# CTHT_0028640 (Dehydrogenase-like protein), Chaetomium thermophilum

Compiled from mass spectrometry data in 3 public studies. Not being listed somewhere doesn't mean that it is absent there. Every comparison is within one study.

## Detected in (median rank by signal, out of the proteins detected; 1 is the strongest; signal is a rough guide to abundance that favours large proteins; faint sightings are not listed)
mycelium — rank 610 of 3700 (1 study)
cultured cells — rank 1600 of 5000 (1 study)

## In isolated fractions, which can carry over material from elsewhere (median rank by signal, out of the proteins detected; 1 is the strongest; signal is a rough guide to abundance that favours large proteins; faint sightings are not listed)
cultured cells, high-molecular-weight SEC fractions — rank 370 of 3000 (1 study)